## rpmE Large ribosomal subunit protein bL31 in Zymomonas mobilis

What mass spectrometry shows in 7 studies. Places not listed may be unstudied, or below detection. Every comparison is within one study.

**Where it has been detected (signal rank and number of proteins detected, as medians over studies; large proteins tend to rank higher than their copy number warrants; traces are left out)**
cultured cells [#120 of 1500 (7 studies, 70 to 150)]

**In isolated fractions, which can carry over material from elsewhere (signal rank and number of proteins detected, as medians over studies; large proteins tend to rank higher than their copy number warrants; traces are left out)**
cultured cells, culture medium [#210 of 1200 (1 study)]

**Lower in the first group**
cellobiose-adapted growth vs glucose growth [cell pellets of Zymomonas mobilis ZM4 expressing Caulobacter crescentus glycosyl hydrolase GH3]: 2-fold (n=3)